**Flotillin-like protein FloA (floA), Bacillus subtilis**

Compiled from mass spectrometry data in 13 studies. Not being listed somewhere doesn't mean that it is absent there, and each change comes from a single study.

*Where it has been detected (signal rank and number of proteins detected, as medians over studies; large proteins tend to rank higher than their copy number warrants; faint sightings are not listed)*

- cultured cells: #210 of 1600 (9 studies, middle half 110 to 240)
- spores: #230 of 1500 (2 studies, 190 to 270)
- pellicle biofilm: #310 of 2500 (1 study)
- spores and germinating cells: #620 of 1500 (1 study)

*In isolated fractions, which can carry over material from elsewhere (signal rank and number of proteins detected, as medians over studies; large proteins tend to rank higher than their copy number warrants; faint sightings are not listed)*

- cultured cells, soluble fraction: #360 of 1700 (1 study)

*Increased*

- 3% ethanol (60 min) vs untreated — Bacillus subtilis PY79 wild-type cells — 2.1× (n=3)
- 3% ethanol (60 min) vs untreated, in stressosome deletion strain — Bacillus subtilis PY79 cells with clean deletion of rsbRA-rsbS and all other stressosome components — 1.8× (n=3)
- 3% ethanol (60 min) vs untreated, in rsbRA/rsbS stop-codon strain — Bacillus subtilis PY79 cells with stop codons in rsbRA and rsbS and deletion of other stressosome components — 1.6× (n=3)
- ymcA deletion vs wild type, before heat shock — Bacillus subtilis cultures grown in LB medium at 37 °C — 2.6× (n=3)
- 20 h vs 8 h of biofilm growth — pellicle biofilm of Bacillus subtilis NCIB 3610 — 3.9× (n=3)
- 32 h vs 8 h of biofilm growth — pellicle biofilm of Bacillus subtilis NCIB 3610 — 5.7× (n=3)

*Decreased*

- 60 min at 54 °C vs before heat shock, ymcA deletion — Bacillus subtilis cultures grown in LB medium at 37 °C — 1.6× (n=3)